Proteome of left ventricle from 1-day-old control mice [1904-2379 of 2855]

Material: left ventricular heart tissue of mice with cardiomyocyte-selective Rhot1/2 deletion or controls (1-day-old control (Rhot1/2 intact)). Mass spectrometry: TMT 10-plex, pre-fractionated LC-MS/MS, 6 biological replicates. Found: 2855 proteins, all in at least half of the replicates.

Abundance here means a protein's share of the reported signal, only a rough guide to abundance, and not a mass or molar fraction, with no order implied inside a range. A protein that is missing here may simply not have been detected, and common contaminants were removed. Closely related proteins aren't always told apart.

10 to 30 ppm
Acot1 (Acyl-coenzyme A thioesterase 1); Agfg1 (Arf-GAP domain and FG repeat-containing protein 1); Ak4 (Adenylate kinase 4, mitochondrial); Ap1g1 (AP-1 complex subunit gamma-1); Arap3 (Arf-GAP with Rho-GAP domain, ANK repeat and PH domain-containing protein 3); Arhgef7 (Rho guanine nucleotide exchange factor 7); Arpin (Arpin); Atl3 (Atlastin-3); Atp6v1f (V-type proton ATPase subunit F); Atrx (Transcriptional regulator ATRX); Bst2 (Bone marrow stromal antigen 2); Cab39 (Calcium-binding protein 39); Cacna2d1 (Voltage-dependent calcium channel subunit alpha-2/delta-1); Cad (Multifunctional protein CAD); Camk1/Camk1d (Calcium/calmodulin-dependent protein kinase type 1); Camk2a (Calcium/calmodulin-dependent protein kinase type II subunit alpha); Capn1 (Calpain-1 catalytic subunit); Casp3 (Caspase-3); Casp8ap2 (CASP8-associated protein 2); Cbr4 (3-oxoacyl-[acyl-carrier-protein] reductase); Ccdc51 (Mitochondrial potassium channel); Ccdc8 (Coiled-coil domain-containing protein 8 homolog); Cdc16 (Cell division cycle protein 16 homolog); Cfb (Complement factor B); Cfh (Complement factor H); Chmp3 (Charged multivesicular body protein 3); Chp1 (Calcineurin B homologous protein 1); Cmc1 (COX assembly mitochondrial protein homolog); Cnpy2 (Protein canopy homolog 2).
Coa5 (Cytochrome c oxidase assembly factor 5); Cobll1 (Cordon-bleu protein-like 1); Comtd1 (Catechol O-methyltransferase domain-containing protein 1); Copg2 (Coatomer subunit gamma-2); Coro1a (Coronin-1A); Cox15 (Heme A synthase COX15); Cox20 (Cytochrome c oxidase assembly protein COX20, mitochondrial); Cpne1 (Copine-1); Cpne3 (Copine-3); Cst3 (Cystatin-C); Ctsa (Lysosomal protective protein); Cyp51a1 (Lanosterol 14-alpha demethylase); Ddah1 (N(G),N(G)-dimethylarginine dimethylaminohydrolase 1); Ddx21 (Nucleolar RNA helicase 2); Dglucy (D-glutamate cyclase, mitochondrial); Dhfr (Dihydrofolate reductase); Dnajc7 (DnaJ homolog subfamily C member 7); Dnajc9 (DnaJ homolog subfamily C member 9); Dst (Dystonin); Dync1li2 (Cytoplasmic dynein 1 light intermediate chain 2); Edf1 (Endothelial differentiation-related factor 1); Eif4g3 (Eukaryotic translation initiation factor 4 gamma 3); Emd (Emerin); Eps15l1 (Epidermal growth factor receptor substrate 15-like 1); Etfrf1 (Electron transfer flavoprotein regulatory factor 1); Fbl (rRNA 2'-O-methyltransferase fibrillarin); Fbln1 (Fibulin-1); Fech (Ferrochelatase, mitochondrial); Flad1 (FAD synthase).
Fnta (Protein farnesyltransferase/geranylgeranyltransferase type-1 subunit alpha); Fxn (Frataxin, mitochondrial); Fxr2 (RNA-binding protein FXR2); Galm (Galactose mutarotase); Get4 (Golgi to ER traffic protein 4 homolog); Gfm2 (Ribosome-releasing factor 2, mitochondrial); Gna11 (Guanine nucleotide-binding protein subunit alpha-11); Gorasp2 (Golgi reassembly-stacking protein 2); Gphn (Gephyrin); Gss (Glutathione synthetase); Gypc (Glycophorin-C); H6pd (GDH/6PGL endoplasmic bifunctional protein); Hbz (Hemoglobin subunit zeta); Hcls1 (Hematopoietic lineage cell-specific protein); Hdgfl2 (Hepatoma-derived growth factor-related protein 2); Hdgfl3 (Hepatoma-derived growth factor-related protein 3); Hhatl (Protein-cysteine N-palmitoyltransferase HHAT-like protein); Homer1 (Homer protein homolog 1); Hp (Haptoglobin); Hspa2 (Heat shock-related 70 kDa protein 2); Hspb3 (Heat shock protein beta-3); Htra2 (Serine protease HTRA2, mitochondrial); Idi1 (Isopentenyl-diphosphate Delta-isomerase 1); Ifi211/Ifi204/Ifi205a/… (Interferon-activable protein 211); Igbp1 (Immunoglobulin-binding protein 1); Igf2bp2 (Insulin-like growth factor 2 mRNA-binding protein 2); Ilkap (Integrin-linked kinase-associated serine/threonine phosphatase 2C); Inpp5a (Inositol polyphosphate-5-phosphatase A); Ipo9 (Importin-9).
Isca1 (Iron-sulfur cluster assembly 1 homolog, mitochondrial); Klb (Beta-klotho); Kpna1 (Importin subunit alpha-5); Kyat1 (Kynurenine--oxoglutarate transaminase 1); Kyat3 (Kynurenine--oxoglutarate transaminase 3); Lama5 (Laminin subunit alpha-5); Larp7 (La-related protein 7); Lgmn (Legumain); Limch1 (LIM and calponin homology domains-containing protein 1); Lmod2 (Leiomodin-2); Lsm14a (Protein LSM14 homolog A); Macroh2a1 (Core histone macro-H2A.1); Maob (Amine oxidase [flavin-containing] B); Map2k1 (Dual specificity mitogen-activated protein kinase kinase 1); Map2k4 (Dual specificity mitogen-activated protein kinase kinase 4); Mapkapk2 (MAP kinase-activated protein kinase 2); Mapt (Microtubule-associated protein tau); Mavs (Mitochondrial antiviral-signaling protein); Mbnl1 (Muscleblind-like protein 1); Memo1 (Protein MEMO1); Mgll (Monoglyceride lipase); Mia3 (Transport and Golgi organization protein 1 homolog); Mical2/Mapkapk5 ([F-actin]-monooxygenase MICAL2); Mipep (Mitochondrial intermediate peptidase); Mrpl21 (Large ribosomal subunit protein bL21m); Mrpl27 (Large ribosomal subunit protein bL27m); Mrpl3 (Large ribosomal subunit protein uL3m); Mrpl50 (Large ribosomal subunit protein mL50); Mrps11 (Small ribosomal subunit protein uS11m).
Mrps23 (Small ribosomal subunit protein mS23); Msrb3 (Methionine-R-sulfoxide reductase B3, mitochondrial); Mtch1 (Mitochondrial carrier homolog 1); Mtus1 (Microtubule-associated tumor suppressor 1 homolog); Mycbp (c-Myc-binding protein); Myef2 (Myelin expression factor 2); Myg1 (MYG1 exonuclease); Nae1 (NEDD8-activating enzyme E1 regulatory subunit); Naprt (Nicotinate phosphoribosyltransferase); Ndrg2 (Protein NDRG2); Npepl1 (Probable aminopeptidase NPEPL1); Nudt19 (Acyl-coenzyme A diphosphatase NUDT19); Nudt2 (Bis(5'-nucleosyl)-tetraphosphatase [asymmetrical]); Nudt4/Nudt11/Nudt10 (Diphosphoinositol polyphosphate phosphohydrolase 2); Nup62 (Nuclear pore glycoprotein p62); Ogt (UDP-N-acetylglucosamine--peptide N-acetylglucosaminyltransferase 110 kDa subunit); Osbpl8 (Oxysterol-binding protein-related protein 8); Pafah1b3 (Platelet-activating factor acetylhydrolase IB subunit alpha1); Paip2 (Polyadenylate-binding protein-interacting protein 2); Pcyt1a (Choline-phosphate cytidylyltransferase A); Pcyt2 (Ethanolamine-phosphate cytidylyltransferase); Pdcl3 (Phosducin-like protein 3); Pet100 (Protein PET100 homolog, mitochondrial); Pfn2 (Profilin-2); Plin2 (Perilipin-2); Plod1 (Procollagen-lysine,2-oxoglutarate 5-dioxygenase 1); Plod3 (Multifunctional procollagen lysine hydroxylase and glycosyltransferase LH3); Plxnb2 (Plexin-B2); Poglut2 (Protein O-glucosyltransferase 2).
Polr2h (DNA-directed RNA polymerases I, II, and III subunit RPABC3); Ppat (Amidophosphoribosyltransferase); Ppp1r12c (Protein phosphatase 1 regulatory subunit 12C); Ppp1r3a (Protein phosphatase 1 regulatory subunit 3A); Ppp2r5a (Serine/threonine-protein phosphatase 2A 56 kDa regulatory subunit alpha isoform); Prpf31 (U4/U6 small nuclear ribonucleoprotein Prp31); Prpf6 (Pre-mRNA-processing factor 6); Psmd5 (26S proteasome non-ATPase regulatory subunit 5); Psmg1 (Proteasome assembly chaperone 1); Pym1 (Partner of Y14 and mago); Q91WE4 (UPF0729 protein C18orf32 homolog); Rab11fip5 (Rab11 family-interacting protein 5); Rab12 (Ras-related protein Rab-12); Rabggta (Geranylgeranyl transferase type-2 subunit alpha); Rbm17 (Splicing factor 45); Rbm20 (RNA-binding protein 20); Rhot2 (Mitochondrial Rho GTPase 2); Rnpep (Aminopeptidase B); Rprd1b (Regulation of nuclear pre-mRNA domain-containing protein 1B); Rufy1 (RUN and FYVE domain-containing protein 1); Scarb2 (Lysosome membrane protein 2); Scfd1 (Sec1 family domain-containing protein 1); Sdhaf4 (Succinate dehydrogenase assembly factor 4, mitochondrial); Sec11a (Signal peptidase complex catalytic subunit SEC11A); Sf3b4 (Splicing factor 3B subunit 4); Sirt5 (NAD-dependent protein deacylase sirtuin-5, mitochondrial); Skic8 (Superkiller complex protein 8); Slc39a7 (Zinc transporter SLC39A7); Smg1 (Serine/threonine-protein kinase SMG1).
Sms (Spermine synthase); Snca (Alpha-synuclein); Snrpb2 (U2 small nuclear ribonucleoprotein B''); Snrpe (Small nuclear ribonucleoprotein E); Snw1 (SNW domain-containing protein 1); Sparc (SPARC); Specc1 (Cytospin-B); Spg7 (Mitochondrial inner membrane m-AAA protease component paraplegin); Srp54 (Signal recognition particle subunit SRP54); Srsf4 (Serine/arginine-rich splicing factor 4); Stat3 (Signal transducer and activator of transcription 3); Strn3 (Striatin-3); Stt3a (Dolichyl-diphosphooligosaccharide--protein glycosyltransferase subunit STT3A); Supt16h (FACT complex subunit SPT16); Swap70 (Switch-associated protein 70); Tceal5/Tceal3 (Transcription elongation factor A protein-like 5); Tfeb (Transcription factor EB); Tgfbi (Transforming growth factor-beta-induced protein ig-h3); Thoc2 (THO complex subunit 2); Thop1 (Thimet oligopeptidase); Timm21 (Mitochondrial import inner membrane translocase subunit Tim21); Timmdc1 (Complex I assembly factor TIMMDC1, mitochondrial); Tmem11 (Transmembrane protein 11, mitochondrial); Tmem143 (Transmembrane protein 143); Tmem30a (Cell cycle control protein 50A); Tmem41b (Transmembrane protein 41B); Tmx1 (Thioredoxin-related transmembrane protein 1); Tmx4 (Thioredoxin-related transmembrane protein 4); Tnfaip8 (Tumor necrosis factor alpha-induced protein 8).
Tollip (Toll-interacting protein); Tom1 (Target of Myb1 membrane trafficking protein); Tom1l2 (TOM1-like protein 2); Tomm22 (Mitochondrial import receptor subunit TOM22 homolog); Tor1aip1 (Torsin-1A-interacting protein 1); Trmu (Mitochondrial tRNA-specific 2-thiouridylase 1); Trnt1 (CCA tRNA nucleotidyltransferase 1, mitochondrial); U2surp (U2 snRNP-associated SURP motif-containing protein); Ubtf (Nucleolar transcription factor 1); Uggt1 (UDP-glucose:glycoprotein glucosyltransferase 1); Usp10 (Ubiquitin carboxyl-terminal hydrolase 10); Usp7 (Ubiquitin carboxyl-terminal hydrolase 7); Usp9x (Ubiquitin carboxyl-terminal hydrolase 9X); Vps28 (Vacuolar protein sorting-associated protein 28 homolog); Vps36 (Vacuolar protein-sorting-associated protein 36); Znf207 (BUB3-interacting and GLEBS motif-containing protein ZNF207); Znf638 (Zinc finger protein 638).

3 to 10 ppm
Aaas (Aladin); Abcc9 (ATP-binding cassette sub-family C member 9); Abcd3 (ATP-binding cassette sub-family D member 3); Abraxas2 (BRISC complex subunit Abraxas 2); Acp6 (Lysophosphatidic acid phosphatase type 6); Acsf3 (Malonate--CoA ligase ACSF3, mitochondrial); Acta1 (Actin, alpha skeletal muscle); Acta2/Actg2 (Actin, aortic smooth muscle); Adck1 (AarF domain-containing protein kinase 1); Afap1l1 (Actin filament-associated protein 1-like 1); Afdn (Afadin).
Ago2 (Protein argonaute-2); Akap8 (A-kinase anchor protein 8); Aldh18a1 (Delta-1-pyrroline-5-carboxylate synthase); Alpk3 (Alpha-protein kinase 3); Amacr (Alpha-methylacyl-CoA racemase); Ap2s1 (AP-2 complex subunit sigma); Apcs (Serum amyloid P-component); Apmap (Adipocyte plasma membrane-associated protein); Arhgef1 (Rho guanine nucleotide exchange factor 1); Arhgef10l (Rho guanine nucleotide exchange factor 10-like protein); Arhgef2 (Rho guanine nucleotide exchange factor 2).
Arid1b (AT-rich interactive domain-containing protein 1B); Arpc1a (Actin-related protein 2/3 complex subunit 1A); Asl (Argininosuccinate lyase); Ate1 (Arginyl-tRNA--protein transferase 1); Babam1 (BRISC and BRCA1-A complex member 1); Bax (Apoptosis regulator BAX); Bcas2 (Pre-mRNA-splicing factor SPF27); Bckdk (Branched-chain alpha-ketoacid dehydrogenase kinase); Bicd2 (Protein bicaudal D homolog 2); Brk1 (Protein BRICK1); Cavin3 (Caveolae-associated protein 3).
Ccdc47 (PAT complex subunit CCDC47); Cdc37l1 (Hsp90 co-chaperone Cdc37-like 1); Celf2 (CUGBP Elav-like family member 2); Ces1d (Carboxylesterase 1D); Cfi (Complement factor I); Chchd7 (Coiled-coil-helix-coiled-coil-helix domain-containing protein 7); Chmp2a (Charged multivesicular body protein 2a); Chtop (Chromatin target of PRMT1 protein); Ciao2b (Cytosolic iron-sulfur assembly component 2B); Clasp2 (CLIP-associating protein 2); Clns1a (Methylosome subunit pICln).
Cmas (N-acylneuraminate cytidylyltransferase); Cmya5 (Cardiomyopathy-associated protein 5); Coa6 (Cytochrome c oxidase assembly factor 6 homolog); Cops7a (COP9 signalosome complex subunit 7a); Cox11 (Cytochrome c oxidase assembly protein COX11, mitochondrial); Cpsf7 (Cleavage and polyadenylation specificity factor subunit 7); Ctnnd1 (Catenin delta-1); Ctsz (Cathepsin Z); Cux1 (Protein CASP); Cwc15 (Spliceosome-associated protein CWC15 homolog); Cyb5r1 (NADH-cytochrome b5 reductase 1).
Dap (Death-associated protein 1); Dctn4 (Dynactin subunit 4); Dennd4c (DENN domain-containing protein 4C); Dhrs7 (Dehydrogenase/reductase SDR family member 7); Dhrs7c (Dehydrogenase/reductase SDR family member 7C); Dnajb6 (DnaJ homolog subfamily B member 6); Dnajc3 (DnaJ homolog subfamily C member 3); Dnmt1 (DNA (cytosine-5)-methyltransferase 1); Drg1 (Developmentally-regulated GTP-binding protein 1); Dtna (Dystrobrevin alpha); Dync2h1 (Cytoplasmic dynein 2 heavy chain 1).
Dysf (Dysferlin); Echdc3 (Enoyl-CoA hydratase domain-containing protein 3, mitochondrial); Eef1akmt1 (EEF1A lysine methyltransferase 1); Emc2 (ER membrane protein complex subunit 2); Emc7 (Endoplasmic reticulum membrane protein complex subunit 7); Eps15 (Epidermal growth factor receptor substrate 15); Exoc4 (Exocyst complex component 4); F13a1 (Coagulation factor XIII A chain); F2 (Prothrombin); Faf2 (FAS-associated factor 2); Fam114a1 (Protein Noxp20).
FAM120A/Fam120c (Constitutive coactivator of PPAR-gamma-like protein 1); Fam98a (Protein FAM98A); Fam98b (Protein FAM98B); Fanca (Fanconi anemia group A protein homolog); Fbxw8/Mfap3l/Mfap3 (F-box/WD repeat-containing protein 8); Fcgrt (IgG receptor FcRn large subunit p51); Fgf1 (Fibroblast growth factor 1); Fhod3 (FH1/FH2 domain-containing protein 3); Fkbp10 (Peptidyl-prolyl cis-trans isomerase FKBP10); Fstl1 (Follistatin-related protein 1); Fth1 (Ferritin heavy chain).
Fto (Alpha-ketoglutarate-dependent dioxygenase FTO); Galt (Galactose-1-phosphate uridylyltransferase); Gatad2b (Transcriptional repressor p66-beta); Git1 (ARF GTPase-activating protein GIT1); Grb10 (Growth factor receptor-bound protein 10); Grid2ip (Delphilin); Gtf2e1 (General transcription factor IIE subunit 1); Gtf3c4 (General transcription factor 3C polypeptide 4); Gtpbp1 (GTP-binding protein 1); Hebp1 (Heme-binding protein 1); Hgs (Hepatocyte growth factor-regulated tyrosine kinase substrate).
Hint3 (Adenosine 5'-monophosphoramidase HINT3); Homer2 (Homer protein homolog 2); Hras/Nras/Kras (GTPase HRas); Hrg (Histidine-rich glycoprotein); Hspa12b (Heat shock 70 kDa protein 12B); Ighg2b (Immunoglobulin heavy constant gamma 2B); Ik (Protein Red); Ints1 (Integrator complex subunit 1); Itga7 (Integrin alpha-7); Kank3 (KN motif and ankyrin repeat domain-containing protein 3); Kctd12 (BTB/POZ domain-containing protein KCTD12).
Khdrbs3 (KH domain-containing, RNA-binding, signal transduction-associated protein 3); Kif13a (Kinesin-like protein KIF13A); Lactb (Serine beta-lactamase-like protein LACTB, mitochondrial); Lamtor4 (Ragulator complex protein LAMTOR4); Lancl1 (Glutathione S-transferase LANCL1); Lclat1 (Lysocardiolipin acyltransferase 1); Lrp1 (Prolow-density lipoprotein receptor-related protein 1); Lsm3/Hsf4 (U6 snRNA-associated Sm-like protein LSm3); Lsm8 (U6 snRNA-associated Sm-like protein LSm8); Ltbp4 (Latent-transforming growth factor beta-binding protein 4); Lyn (Tyrosine-protein kinase Lyn).
Map3k4 (Mitogen-activated protein kinase kinase kinase 4); Mcat (Malonyl-CoA-acyl carrier protein transacylase, mitochondrial); Mcu (Calcium uniporter protein, mitochondrial); Mfn2 (Mitofusin-2); Mia2 (Melanoma inhibitory activity protein 2); Mien1 (Migration and invasion enhancer 1); Mrm3 (rRNA methyltransferase 3, mitochondrial); Mrpl10 (Large ribosomal subunit protein uL10m); Mrpl13 (Large ribosomal subunit protein uL13m); Mrpl14 (Large ribosomal subunit protein uL14m); Mrpl32 (Large ribosomal subunit protein bL32m).
Mrpl37 (Large ribosomal subunit protein mL37); Mrpl49 (Large ribosomal subunit protein mL49); Mrpl53 (Large ribosomal subunit protein mL53); Mrps34 (Small ribosomal subunit protein mS34); mt-Nd3 (NADH-ubiquinone oxidoreductase chain 3); Mthfd1l (Monofunctional C1-tetrahydrofolate synthase, mitochondrial); Mtif2 (Translation initiation factor IF-2, mitochondrial); Mycbp2 (E3 ubiquitin-protein ligase MYCBP2); Myl9 (Myosin regulatory light polypeptide 9); Nagk (N-acetyl-D-glucosamine kinase); Ncbp1 (Nuclear cap-binding protein subunit 1).
Ncbp2 (Nuclear cap-binding protein subunit 2); Ncoa5 (Nuclear receptor coactivator 5); Ncstn (Nicastrin); Niban2 (Protein Niban 2); Nif3l1 (NIF3-like protein 1); Nit1 (Deaminated glutathione amidase); Nsun2 (RNA cytosine C(5)-methyltransferase NSUN2); Nudt13 (NAD(P)H pyrophosphatase NUDT13, mitochondrial); Nudt7 (Peroxisomal coenzyme A diphosphatase NUDT7); Nup54 (Nuclear pore complex protein Nup54); Oga (Protein O-GlcNAcase).
Ogn (Mimecan); Oplah (5-oxoprolinase); Otud4 (OTU domain-containing protein 4); Pak1 (Serine/threonine-protein kinase PAK 1); Pank4 (4'-phosphopantetheine phosphatase); Pbdc1 (Protein PBDC1); Pbxip1 (Pre-B-cell leukemia transcription factor-interacting protein 1); Pcbd2/Pcbd1 (Pterin-4-alpha-carbinolamine dehydratase 2); Pcnp (PEST proteolytic signal-containing nuclear protein); Pcyox1 (Prenylcysteine oxidase 1); Pdxdc1 (Pyridoxal-dependent decarboxylase domain-containing protein 1).
Pgm2 (Phosphopentomutase); Pigs (GPI-anchor transamidase component PIGS); Polr2b (DNA-directed RNA polymerase II subunit RPB2); Ppip5k2 (Inositol hexakisphosphate and diphosphoinositol-pentakisphosphate kinase 2); Ppp1r13l (RelA-associated inhibitor); Ppp1r14b (Protein phosphatase 1 regulatory subunit 14B); Ppp1r2 (Protein phosphatase inhibitor 2); Ppp2cb (Serine/threonine-protein phosphatase 2A catalytic subunit beta isoform); Ppp3r1 (Calcineurin subunit B type 1); Ppp6r1 (Serine/threonine-protein phosphatase 6 regulatory subunit 1); Ppt1 (Palmitoyl-protein thioesterase 1).
Pptc7 (Protein phosphatase PTC7 homolog); Prepl (Prolyl endopeptidase-like); Prkca/Prkcb (Protein kinase C alpha type); Prkg1 (cGMP-dependent protein kinase 1); Prmt5 (Protein arginine N-methyltransferase 5); Prnp (Major prion protein); Prpf40a (Pre-mRNA-processing factor 40 homolog A); Prps1 (Ribose-phosphate pyrophosphokinase 1); Prpsap1/Prpsap2 (Phosphoribosyl pyrophosphate synthase-associated protein 1); Prrc2c (Protein PRRC2C); Pxn (Paxillin).
Q8VE95 (UPF0598 protein C8orf82 homolog); Rabgap1 (Rab GTPase-activating protein 1); Ralb (Ras-related protein Ral-B); Ranbp3 (Ran-binding protein 3); Rasip1 (Ras-interacting protein 1); Rbm19 (Probable RNA-binding protein 19); Rbmx (RNA-binding motif protein, X chromosome); Rdh13 (Retinol dehydrogenase 13); Rexo2 (Oligoribonuclease, mitochondrial); Rilpl1 (RILP-like protein 1); Romo1 (Reactive oxygen species modulator 1).
Rpa1 (Replication protein A 70 kDa DNA-binding subunit); Rpa2 (Replication protein A 32 kDa subunit); Rpl22l1 (Ribosomal protein eL22-like 1); Samhd1 (Deoxynucleoside triphosphate triphosphohydrolase SAMHD1); Sdf2 (Stromal cell-derived factor 2); Sdr39u1 (Epimerase family protein SDR39U1); Septin4 (Septin-4); Setd3 (Actin-histidine N-methyltransferase); Sf3b6 (Splicing factor 3B subunit 6); Sgca (Alpha-sarcoglycan); Sgcb (Beta-sarcoglycan).
Sgms1 (Phosphatidylcholine:ceramide cholinephosphotransferase 1); Sh3kbp1 (SH3 domain-containing kinase-binding protein 1); Slc2a4 (Solute carrier family 2, facilitated glucose transporter member 4); Smarcb1 (SWI/SNF-related matrix-associated actin-dependent regulator of chromatin subfamily B member 1); Smarce1 (SWI/SNF-related matrix-associated actin-dependent regulator of chromatin subfamily E member 1); Snx1 (Sorting nexin-1); Spag7 (Sperm-associated antigen 7); Spag9 (C-Jun-amino-terminal kinase-interacting protein 4); Spart (Spartin); Sqor (Sulfide:quinone oxidoreductase, mitochondrial); Srp68 (Signal recognition particle subunit SRP68).
Srpk2 (SRSF protein kinase 2); Srprb (Signal recognition particle receptor subunit beta); Stard7 (StAR-related lipid transfer protein 7, mitochondrial); Stat1 (Signal transducer and activator of transcription 1); Stt3b (Dolichyl-diphosphooligosaccharide--protein glycosyltransferase subunit STT3B); Stub1 (E3 ubiquitin-protein ligase CHIP); Syne1 (Nesprin-1); Syngr1 (Synaptogyrin-1); Synpo (Synaptopodin); Szrd1 (SUZ RNA-binding domain-containing); Tbcc (Tubulin-specific chaperone C).
Tbce (Tubulin-specific chaperone E); Tcof1 (Treacle protein); Tm9sf3 (Transmembrane 9 superfamily member 3); Tmlhe (Trimethyllysine dioxygenase, mitochondrial); Tnni3k (Serine/threonine-protein kinase TNNI3K); Tnpo3 (Transportin-3); Tomm34 (Mitochondrial import receptor subunit TOM34); Tppp (Tubulin polymerization-promoting protein); Trak1 (Trafficking kinesin-binding protein 1); Trim25 (E3 ubiquitin/ISG15 ligase TRIM25); Trir (Telomerase RNA component interacting RNase).
Trmt10c (tRNA methyltransferase 10 homolog C); Tsc22d1 (TSC22 domain family protein 1); Tsnax (Translin-associated protein X); Uba5 (Ubiquitin-like modifier-activating enzyme 5); Ubqln1 (Ubiquilin-1); Ubxn1 (UBX domain-containing protein 1); Ubxn4 (UBX domain-containing protein 4); Uqcc1 (Ubiquinol-cytochrome c reductase complex assembly factor 1); Usp4 (Ubiquitin carboxyl-terminal hydrolase 4); Vps4a (Vacuolar protein sorting-associated protein 4A); Vta1 (Vacuolar protein sorting-associated protein VTA1 homolog).
Xrcc6 (X-ray repair cross-complementing protein 6); Zbtb8os (Protein archease); Zmpste24 (CAAX prenyl protease 1 homolog).